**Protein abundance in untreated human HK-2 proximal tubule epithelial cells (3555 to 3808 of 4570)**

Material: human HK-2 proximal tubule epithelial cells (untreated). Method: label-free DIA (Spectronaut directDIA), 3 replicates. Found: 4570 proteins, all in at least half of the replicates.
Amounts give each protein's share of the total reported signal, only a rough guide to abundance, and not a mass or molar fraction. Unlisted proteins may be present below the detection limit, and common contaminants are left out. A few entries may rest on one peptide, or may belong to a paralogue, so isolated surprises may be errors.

| Gene | Description | Share (ppm) |
| --- | --- | --- |
| AIFM2 | Ferroptosis suppressor protein 1 | 26 |
| HCCS | Holocytochrome c-type synthase | 26 |
| GDAP2 | Ganglioside-induced differentiation-associated protein 2 | 26 |
| THYN1 | Thymocyte nuclear protein 1 | 25 |
| KAT5 | Histone acetyltransferase KAT5 | 25 |
| TBP/TBPL2 | TATA-box-binding protein | 25 |
| TPRKB | EKC/KEOPS complex subunit TPRKB | 25 |
| CHD8 | Chromodomain-helicase-DNA-binding protein 8 | 25 |
| METTL3 | N(6)-adenosine-methyltransferase catalytic subunit METTL3 | 25 |
| EPHB4 | Ephrin type-B receptor 4 | 25 |
| IFRD2 | Interferon-related developmental regulator 2 | 25 |
| VPS13C | Intermembrane lipid transfer protein VPS13C | 25 |
| WASF1 | Actin-binding protein WASF1 | 25 |
| CDC16 | Cell division cycle protein 16 homolog | 25 |
| SNX33 | Sorting nexin-33 | 25 |
| ATXN3 | Ataxin-3 | 25 |
| TBC1D9B | TBC1 domain family member 9B | 25 |
| EFL1 | Elongation factor-like GTPase 1 | 25 |
| TMF1 | TATA element modulatory factor | 25 |
| TRIO | Triple functional domain protein | 25 |
| RCL1 | RNA 3'-terminal phosphate cyclase-like protein | 25 |
| SRF | Serum response factor | 25 |
| CTDSPL2 | CTD small phosphatase-like protein 2 | 25 |
| ATG16L1 | Autophagy-related protein 16-1 | 25 |
| DNAJC10 | DnaJ homolog subfamily C member 10 | 25 |
| SNX21 | Sorting nexin-21 | 25 |
| ZC3H4 | Zinc finger CCCH domain-containing protein 4 | 25 |
| TEAD1 | Transcriptional enhancer factor TEF-1 | 25 |
| COASY | Bifunctional coenzyme A synthase | 25 |
| RCAN1 | Calcipressin-1 | 25 |
| MEF2D | Myocyte-specific enhancer factor 2D | 25 |
| NSD2 | Histone-lysine N-methyltransferase NSD2 | 25 |
| HMGN2 | Non-histone chromosomal protein HMG-17 | 25 |
| REXO4 | RNA exonuclease 4 | 25 |
| IL36G | Interleukin-36 gamma | 25 |
| TMX4 | Thioredoxin-related transmembrane protein 4 | 25 |
| HOOK1 | Protein Hook homolog 1 | 25 |
| GNE | Bifunctional UDP-N-acetylglucosamine 2-epimerase/N-acetylmannosamine kinase | 25 |
| RNF214 | RING finger protein 214 | 25 |
| PPP1R21 | Protein phosphatase 1 regulatory subunit 21 | 25 |
| DNAJA3 | DnaJ homolog subfamily A member 3, mitochondrial | 25 |
| NELFA | Negative elongation factor A | 25 |
| ARAP1 | Arf-GAP with Rho-GAP domain, ANK repeat and PH domain-containing protein 1 | 25 |
| MED1 | Mediator of RNA polymerase II transcription subunit 1 | 25 |
| RGS5 | Regulator of G-protein signaling 5 | 25 |
| SNUPN | Snurportin-1 | 25 |
| STK10 | Serine/threonine-protein kinase 10 | 25 |
| DNAJC11 | DnaJ homolog subfamily C member 11 | 25 |
| RABGEF1 | Rab5 GDP/GTP exchange factor | 25 |
| RPS6KC1 | Ribosomal protein S6 kinase delta-1 | 25 |
| WASHC5 | WASH complex subunit 5 | 25 |
| HAL | Histidine ammonia-lyase | 25 |
| NHSL3 | NHS-like protein 3 | 25 |
| MIF4GD | MIF4G domain-containing protein | 25 |
| MICALL1 | MICAL-like protein 1 | 25 |
| ELANE | Neutrophil elastase | 25 |
| CELF2 | CUGBP Elav-like family member 2 | 25 |
| CACTIN | Splicing factor Cactin | 25 |
| TRPM4 | Transient receptor potential cation channel subfamily M member 4 | 25 |
| TWSG1 | Twisted gastrulation protein homolog 1 | 25 |
| CLYBL | Citramalyl-CoA lyase, mitochondrial | 25 |
| FHIP2A | FHF complex subunit HOOK interacting protein 2A | 25 |
| RAB43 | Ras-related protein Rab-43 | 25 |
| OSTC | Oligosaccharyltransferase complex subunit OSTC | 25 |
| NUP188 | Nucleoporin NUP188 | 25 |
| TRIM7 | E3 ubiquitin-protein ligase TRIM7 | 25 |
| ERI1 | 3'-5' exoribonuclease 1 | 25 |
| PLXNB3 | Plexin-B3 | 25 |
| SPART | Spartin | 25 |
| GTF2A2 | Transcription initiation factor IIA subunit 2 | 25 |
| ZNF143 | Zinc finger protein 143 | 24 |
| DHX8 | ATP-dependent RNA helicase DHX8 | 24 |
| CAPN5 | Calpain-5 | 24 |
| SCAF4 | SR-related and CTD-associated factor 4 | 24 |
| YOD1 | Ubiquitin thioesterase OTU1 | 24 |
| ZNF787 | Zinc finger protein 787 | 24 |
| STARD13 | StAR-related lipid transfer protein 13 | 24 |
| TP53 | Cellular tumor antigen p53 | 24 |
| GLUL | Glutamine synthetase | 24 |
| BRMS1L | Breast cancer metastasis-suppressor 1-like protein | 24 |
| MTF2 | Metal-response element-binding transcription factor 2 | 24 |
| RPLP1 | Large ribosomal subunit protein P1 | 24 |
| MMP3 | Stromelysin-1 | 24 |
| CRAT | Carnitine O-acetyltransferase | 24 |
| PUM3 | Pumilio homolog 3 | 24 |
| DOCK6 | Dedicator of cytokinesis protein 6 | 24 |
| ANKRD44 | Serine/threonine-protein phosphatase 6 regulatory ankyrin repeat subunit B | 24 |
| PIH1D1 | PIH1 domain-containing protein 1 | 24 |
| MTDH | Protein LYRIC | 24 |
| PRKCA | Protein kinase C alpha type | 24 |
| STAT5A | Signal transducer and activator of transcription 5A | 24 |
| PREPL | Prolyl endopeptidase-like | 24 |
| SMPD4 | Sphingomyelin phosphodiesterase 4 | 24 |
| RHEB | GTP-binding protein Rheb | 24 |
| NKAPL/NKAP | NKAP-like protein | 24 |
| INTS6 | Integrator complex subunit 6 | 24 |
| ARL6 | ADP-ribosylation factor-like protein 6 | 24 |
| NUB1 | NEDD8 ultimate buster 1 | 24 |
| FAM184A | Protein FAM184A | 24 |
| SEC11A | Signal peptidase complex catalytic subunit SEC11A | 24 |
| YKT6 | Synaptobrevin homolog YKT6 | 24 |
| TRUB1 | Pseudouridylate synthase TRUB1 | 24 |
| MKRN2 | E3 ubiquitin-protein ligase makorin-2 | 24 |
| NAPRT | Nicotinate phosphoribosyltransferase | 24 |
| STEEP1 | STING ER exit protein | 24 |
| MICU1 | Calcium uptake protein 1, mitochondrial | 24 |
| MPP2 | MAGUK p55 subfamily member 2 | 24 |
| COX17 | Cytochrome c oxidase copper chaperone | 24 |
| SPTLC2 | Serine palmitoyltransferase 2 | 24 |
| FOXO3 | Forkhead box protein O3 | 24 |
| INTS10 | Integrator complex subunit 10 | 24 |
| ZNHIT3 | Zinc finger HIT domain-containing protein 3 | 24 |
| TUBGCP2 | Gamma-tubulin complex component 2 | 24 |
| RFX1 | MHC class II regulatory factor RFX1 | 24 |
| PTP4A2 | Protein tyrosine phosphatase type IVA 2 | 24 |
| USP16 | Ubiquitin carboxyl-terminal hydrolase 16 | 24 |
| VPS28 | Vacuolar protein sorting-associated protein 28 homolog | 24 |
| SDE2 | Splicing regulator SDE2 | 24 |
| DDX55 | ATP-dependent RNA helicase DDX55 | 24 |
| SHROOM2 | Protein Shroom2 | 24 |
| ITGB6 | Integrin beta-6 | 24 |
| ATL3 | Atlastin-3 | 24 |
| CCDC86 | Coiled-coil domain-containing protein 86 | 24 |
| AMPD3 | AMP deaminase 3 | 24 |
| NFIA | Nuclear factor 1 A-type | 24 |
| TMEM43 | Transmembrane protein 43 | 24 |
| ERAL1 | GTPase Era, mitochondrial | 23 |
| NKTR | NK-tumor recognition protein | 23 |
| DDX10 | Probable ATP-dependent RNA helicase DDX10 | 23 |
| TRIM26 | Tripartite motif-containing protein 26 | 23 |
| INTS8 | Integrator complex subunit 8 | 23 |
| CHD1L | Chromodomain-helicase-DNA-binding protein 1-like | 23 |
| APBB2 | Amyloid beta precursor protein binding family B member 2 | 23 |
| PRKAB1 | 5'-AMP-activated protein kinase subunit beta-1 | 23 |
| RNASE7 | Ribonuclease 7 | 23 |
| KLHDC8B | Kelch domain-containing protein 8B | 23 |
| MPRIP | Myosin phosphatase Rho-interacting protein | 23 |
| FCSK | L-fucose kinase | 23 |
| IMPA2 | Inositol monophosphatase 2 | 23 |
| NABP2 | SOSS complex subunit B1 | 23 |
| PKP4 | Plakophilin-4 | 23 |
| PTGES2 | Prostaglandin E synthase 2 | 23 |
| MRPL41 | Large ribosomal subunit protein mL41 | 23 |
| CLIC5 | Chloride intracellular channel protein 5 | 23 |
| POP4 | Ribonuclease P protein subunit p29 | 23 |
| DHRS13 | Dehydrogenase/reductase SDR family member 13 | 23 |
| PEX11B | Peroxisomal membrane protein 11B | 23 |
| PCLAF | PCNA-associated factor | 23 |
| NIP7 | 60S ribosome subunit biogenesis protein NIP7 homolog | 23 |
| NFRKB | Nuclear factor related to kappa-B-binding protein | 23 |
| LGALSL | Galectin-related protein | 23 |
| VPS25 | Vacuolar protein-sorting-associated protein 25 | 23 |
| CCDC51 | Mitochondrial potassium channel | 23 |
| ADK | Adenosine kinase | 23 |
| APAF1 | Apoptotic protease-activating factor 1 | 23 |
| TSC2 | Tuberin | 23 |
| RTN4 | Reticulon-4 | 23 |
| PRKACB | cAMP-dependent protein kinase catalytic subunit beta | 23 |
| CTSC | Dipeptidyl peptidase 1 | 23 |
| A2ML1 | Alpha-2-macroglobulin-like protein 1 | 23 |
| DTD2 | D-aminoacyl-tRNA deacylase 2 | 23 |
| STT3A | Dolichyl-diphosphooligosaccharide--protein glycosyltransferase subunit STT3A | 23 |
| TRNAU1AP | tRNA selenocysteine 1-associated protein 1 | 23 |
| VPS39 | Vam6/Vps39-like protein | 23 |
| MIOS | GATOR2 complex protein MIOS | 23 |
| CKB | Creatine kinase B-type | 23 |
| BYSL | Bystin | 23 |
| ELF2 | ETS-related transcription factor Elf-2 | 23 |
| ERGIC3 | Endoplasmic reticulum-Golgi intermediate compartment protein 3 | 23 |
| UBAP1 | Ubiquitin-associated protein 1 | 23 |
| VPS53 | Vacuolar protein sorting-associated protein 53 homolog | 23 |
| CKS2 | Cyclin-dependent kinases regulatory subunit 2 | 23 |
| ERGIC2 | Endoplasmic reticulum-Golgi intermediate compartment protein 2 | 23 |
| LARP4B | La-related protein 4B | 23 |
| ASAH1 | Acid ceramidase | 23 |
| FARP1 | FERM, ARHGEF and pleckstrin domain-containing protein 1 | 22 |
| BCR | Breakpoint cluster region protein | 22 |
| SAP30 | Histone deacetylase complex subunit SAP30 | 22 |
| WDR12 | Ribosome biogenesis protein WDR12 | 22 |
| AGK | Acylglycerol kinase, mitochondrial | 22 |
| ING5 | Inhibitor of growth protein 5 | 22 |
| PDCL | Phosducin-like protein | 22 |
| TBC1D1 | TBC1 domain family member 1 | 22 |
| REPS1 | RalBP1-associated Eps domain-containing protein 1 | 22 |
| MICOS13 | MICOS complex subunit MIC13 | 22 |
| CNOT4 | CCR4-NOT transcription complex subunit 4 | 22 |
| METTL13 | eEF1A lysine and N-terminal methyltransferase | 22 |
| HDAC4 | Histone deacetylase 4 | 22 |
| COX7A2L | Cytochrome c oxidase subunit 7A2-like, mitochondrial | 22 |
| KATNB1 | Katanin p80 WD40 repeat-containing subunit B1 | 22 |
| GOLT1B | Vesicle transport protein GOT1B | 22 |
| ACBD5 | Acyl-CoA-binding domain-containing protein 5 | 22 |
| USP39 | Ubiquitin carboxyl-terminal hydrolase 39 | 22 |
| GCC2 | GRIP and coiled-coil domain-containing protein 2 | 22 |
| LRRC1 | Leucine-rich repeat-containing protein 1 | 22 |
| CCDC88A | Girdin | 22 |
| TIMM17A | Mitochondrial import inner membrane translocase subunit Tim17-A | 22 |
| IPO13 | Importin-13 | 22 |
| LCLAT1 | Lysocardiolipin acyltransferase 1 | 22 |
| NEMP1 | Nuclear envelope integral membrane protein 1 | 22 |
| S100A14 | Protein S100-A14 | 22 |
| MAOA | Amine oxidase [flavin-containing] A | 22 |
| LNPK | Endoplasmic reticulum junction formation protein lunapark | 22 |
| FDXR | NADPH:adrenodoxin oxidoreductase, mitochondrial | 22 |
| TMEM81 | Transmembrane protein 81 | 22 |
| PYGO2 | Pygopus homolog 2 | 22 |
| VPS18 | Vacuolar protein sorting-associated protein 18 homolog | 22 |
| RDH13 | Retinol dehydrogenase 13 | 22 |
| MTMR2 | Phosphatidylinositol-3,5-bisphosphate 3-phosphatase MTMR2 | 22 |
| VPS51 | Vacuolar protein sorting-associated protein 51 homolog | 22 |
| PLD3 | 5'-3' exonuclease PLD3 | 22 |
| ALDH3A2 | Aldehyde dehydrogenase family 3 member A2 | 22 |
| AARSD1 | Alanyl-tRNA editing protein Aarsd1 | 22 |
| STX16 | Syntaxin-16 | 22 |
| ARK2N | Protein ARK2N | 22 |
| RASA1 | Ras GTPase-activating protein 1 | 22 |
| DHX40 | Probable ATP-dependent RNA helicase DHX40 | 22 |
| NOC2L | Nucleolar complex protein 2 homolog | 22 |
| FEZ2 | Fasciculation and elongation protein zeta-2 | 22 |
| NT5DC2 | 5'-nucleotidase domain-containing protein 2 | 22 |
| PACS1 | Phosphofurin acidic cluster sorting protein 1 | 22 |
| POLE4 | DNA polymerase epsilon subunit 4 | 22 |
| YEATS2 | YEATS domain-containing protein 2 | 22 |
| PRPF39 | Pre-mRNA-processing factor 39 | 22 |
| GLRX5 | Glutaredoxin-related protein 5, mitochondrial | 22 |
| WDR55 | WD repeat-containing protein 55 | 22 |
| SRXN1 | Sulfiredoxin-1 | 22 |
| GMPR | GMP reductase 1 | 22 |
| HMBOX1 | Homeobox-containing protein 1 | 22 |
| NHLRC2 | NHL repeat-containing protein 2 | 22 |
| MAP1LC3A | Microtubule-associated protein 1 light chain 3 alpha | 22 |
| MEX3D | RNA-binding protein MEX3D | 21 |
| PIKFYVE | 1-phosphatidylinositol 3-phosphate 5-kinase | 21 |
| COX19 | Cytochrome c oxidase assembly protein COX19 | 21 |
| TBC1D5 | TBC1 domain family member 5 | 21 |
| CCDC127 | Coiled-coil domain-containing protein 127 | 21 |
| XYLT2 | Xylosyltransferase 2 | 21 |
| BPGM | Bisphosphoglycerate mutase | 21 |
| TMTC3 | Protein O-mannosyl-transferase TMTC3 | 21 |
| PKN1 | Serine/threonine-protein kinase N1 | 21 |
| ALS2 | Alsin | 21 |
| PIK3C3 | Phosphatidylinositol 3-kinase catalytic subunit type 3 | 21 |
| AFG2A | ATPase family gene 2 protein homolog A | 21 |
| OARD1 | ADP-ribose glycohydrolase OARD1 | 21 |
| MTRES1 | Mitochondrial transcription rescue factor 1 | 21 |
| RETREG1 | Reticulophagy regulator 1 | 21 |
| POLQ | DNA polymerase theta | 21 |
| UBE2H | Ubiquitin-conjugating enzyme E2 H | 21 |
| APRT | Adenine phosphoribosyltransferase | 21 |
| NDUFAF8 | NADH dehydrogenase [ubiquinone] 1 alpha subcomplex assembly factor 8 | 21 |
| MORF4L2 | Mortality factor 4-like protein 2 | 21 |
| PARD3 | Partitioning defective 3 homolog | 21 |
| FBXO30 | F-box only protein 30 | 21 |
| MYO1E | Unconventional myosin-Ie | 21 |